# Carbamoyl phosphate synthase small chain (carA), Klebsiella pneumoniae

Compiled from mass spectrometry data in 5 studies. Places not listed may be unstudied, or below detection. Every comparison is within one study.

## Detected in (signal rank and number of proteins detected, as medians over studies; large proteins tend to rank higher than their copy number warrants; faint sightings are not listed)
  cultured cells; rank 420 of 1700 (5 studies, 310 to 820)

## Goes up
  resistant vs sensitive strain, both grown with 5.8 µmol/L PaDBS1R1, in PaDBS1R1-resistant Klebsiella pneumoniae grown in LB medium vs PaDBS1R1-sensitive Klebsiella pneumoniae grown in LB medium: 3.6-fold (n=3)

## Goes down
  PaDBS1R1 (5.8 µmol/L) vs untreated, in sensitive strain, in PaDBS1R1-sensitive Klebsiella pneumoniae grown in LB medium: 3.3-fold (n=3)